Vitis vinifera Thioredoxin-like fold domain-containing protein (VIT_18s0001g01080)

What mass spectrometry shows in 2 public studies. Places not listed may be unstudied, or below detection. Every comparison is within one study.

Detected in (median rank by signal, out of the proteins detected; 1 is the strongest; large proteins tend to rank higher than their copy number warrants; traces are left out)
  leaf petiole: #670 of 3900 (1 study)
  leaf petiole (Vitis vinifera with Grapevine red blotch virus): #770 of 4000 (1 study)
  leaf: #1200 of 2900 (1 study)
  leaf (Vitis vinifera with Grapevine red blotch virus): #1200 of 3000 (1 study)

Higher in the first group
  berry mesocarp of Niagara Rosada grapevine; veraison vs pre-veraison: quantified only in Veraison (n=3)
  berry mesocarp of Niagara Rosada grapevine; post-veraison vs pre-veraison: quantified only in Post-veraison (n=3)
  berry mesocarp of Niagara Rosada grapevine; post-veraison vs veraison: 2.5-fold (n=3)